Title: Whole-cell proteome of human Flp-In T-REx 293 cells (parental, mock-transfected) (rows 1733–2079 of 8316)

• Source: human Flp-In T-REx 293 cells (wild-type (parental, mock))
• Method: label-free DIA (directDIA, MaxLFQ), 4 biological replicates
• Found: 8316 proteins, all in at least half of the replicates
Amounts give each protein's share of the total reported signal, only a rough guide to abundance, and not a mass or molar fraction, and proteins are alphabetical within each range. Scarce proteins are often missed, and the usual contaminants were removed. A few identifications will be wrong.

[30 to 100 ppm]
• AAMP
• ABCF2
• ACAA1
• ACSL1
• ACSL4
• ACYP1
• AGL
• AK4
• AKAP8
• ALG2
• ANKRD17
• AP1B1
• APP
• ARFGAP2
• ARHGEF1
• ARHGEF2
• ARID1A
• ARL3
• ARL8A
• ARRB1
• ASAH1
• ATF7IP
• ATPAF1
• ATRX
• ATXN10
• AUH
• BAZ2A
• BCKDHA
• BCOR
• BLM
• BRPF1
• BUD13
• CAB39
• CARM1
• CAV1
• CDK5
• CENPF
• CGGBP1
• CHCHD2
• CHD8
• CHID1
• CHLSN
• CHORDC1
• CIZ1
• CLASP1
• CLIC4
• CMPK1
• CNOT3
• COPE
• CPSF3
• CRKL
• CSNK1D
• CSTF2T
• CTCF
• CTNNB1
• CUL4A
• CWF19L1
• CYB5B
• DBT
• DCAF7
• DCAKD
• DDX39A
• DHCR7
• DHX36
• DIMT1
• DLG1
• DNAJB6
• DNAJC19
• DNAJC9
• DPF2
• EARS2
• EBP
• ECE1
• ECHDC1
• ECPAS
• EDC3
• EFHD2
• EHD4
• EHMT2
• EIF2A
• EIF2B1
• EIF2B3
• ELAVL2
• ELOA
• ELOC
• ELP1
• EPS15L1
• ERAL1
• EXD2
• FAM120A
• FAM50A
• FAR1
• FARP1
• FDXR
• FOXC1
• FSAF1
• G6PD
• GALNT7
• GLDC
• GLG1
• GNAS
• GNL1
• GOLGA2
• GOLIM4
• GOPC
• GPAT4
• GPI
• GTF2B
• GTF2F1
• GTF3C5
• GTPBP1
• HAGH
• HAUS5
• HAX1
• HDAC2
• HECTD1
• HGS
• HSPA13
• HSPBP1
• IBA57
• IDH2
• IMPA1
• INTS1
• IRF2BP1
• IRF2BP2
• ISCA1
• KAT7
• KDM2A
• KIF20B
• KIF22
• KLC2
• KPNA1
• KPNA5
• KPNA6
• KYAT3
• L2HGDH
• L3MBTL2
• LCP1
• LEO1
• LIG1
• LIMA1
• LIPA
• LNPEP
• LRBA
• LSR
• LSS
• MAOA
• MAP1S
• MAP7
• MAP7D1
• MAP7D3
• MCAT
• MED14
• MED23
• MEN1
• METAP2
• METTL3
• MFAP1
• MFF
• MFN1
• MICU2
• MLF2
• MORC3
• MORF4L2
• MOV10
• MPST
• MPZL1
• MRPL18
• MRPL20
• MRPL21
• MRPS27
• MRPS5
• MSH3
• MTF2
• MTHFS
• MTPAP
• MYO1D
• NANS
• NCAPG2
• NDUFAF2
• NDUFS1
• NEDD8
• NELFCD
• NME4
• NOL12
• NOL9
• NOM1
• NOP9
• NPLOC4
• NRDC
• NSD2
• NSMCE3
• NSMCE4A
• NT5DC1
• NUDCD1
• OGFR
• OXSR1
• PAIP1
• PAPSS1
• PCYOX1
• PDHX
• PDLIM5
• PHF14
• PHF3
• PHF6
• PKP2
• PLEC
• PLK1
• PLOD2
• PODXL
• POLA2
• POLD1
• POLR1B
• POLR1C
• POLR1D
• POLR2E
• POLR2H
• POLR3C
• POMGNT2
• POP4
• PPIE
• PPIL1
• PPIL2
• PPP1CB
• PPP1R7
• PPP1R9B
• PPP4C
• PRDX2
• PRIM2
• PRMT5
• PSMB2
• PSMB7
• PTK7
• PTPN13
• PTPN9
• PUM3
• PURB
• PWP1
• QARS1
• RAB11FIP1
• RAB14
• RAD18
• RAD21
• RAD23B
• RAD51AP1
• RBM19
• RBM42
• RBMX2
• RDH13
• RECQL
• RFC3
• RHOA
• RIOK1
• RNASEH2A
• RPAP3
• RPL23
• RPP38
• RRP8
• RSF1
• SAP18
• SCAF1
• SCAMP2
• SCCPDH
• SEC13
• SEC16A
• SEC31A
• SEH1L
• SELENOH
• SETD3
• SF3A2
• SHMT1
• SHTN1
• SKIC2
• SLC29A1
• SLC30A1
• SLC4A1AP
• SLFN11
• SLK
• SMAP1
• SMARCE1
• SNX5
• SNX6
• SOD2
• SPDL1
• SRBD1
• SRCAP
• STAG2
• STEEP1
• SUCLG2
• SUGP1
• SURF4
• TAF12
• TBC1D15
• TBCE
• TEX264
• TFB2M
• TGOLN2
• THOC3
• THOC7
• THOP1
• TIPRL
• TJP2
• TM9SF1
• TM9SF2
• TMEM209
• TMEM214
• TMEM245
• TMEM30A
• TOMM34
• TOR1B
• TRIP12
• TRIP6
• TRMT2A
• TRRAP
• TSPYL2
• TUBGCP3
• TWF1
• TXNL1
• UAP1
• UBE3C
• UBXN4
• UGP2
• UNG
• UQCRC1
• URB1
• USP48
• UTP6
• UTRN
• VAMP7
• VIRMA
• VKORC1L1
• VMA21
• VPS45
• WDR18
• WDR44
• WDR70
• WIZ
• XXYLT1
• YARS2
• YES1
• YRDC
• YTHDF3
• ZC3H14
• ZMYM2
• ZNF512B
• ZNF598
• ZNF687